## Danio rerio bdh1 3-hydroxybutyrate dehydrogenase, type 1

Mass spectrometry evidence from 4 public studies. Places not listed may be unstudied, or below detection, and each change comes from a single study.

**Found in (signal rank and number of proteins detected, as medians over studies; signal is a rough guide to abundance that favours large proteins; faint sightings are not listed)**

- liver — no. 1400 of 5200 (1 study)
- larval trunk — no. 3200 of 6800 (1 study)
- atrium — no. 3000 of 5300 (1 study)
- larva — no. 3500 of 6000 (1 study)
- ventricle — no. 3400 of 5000 (1 study)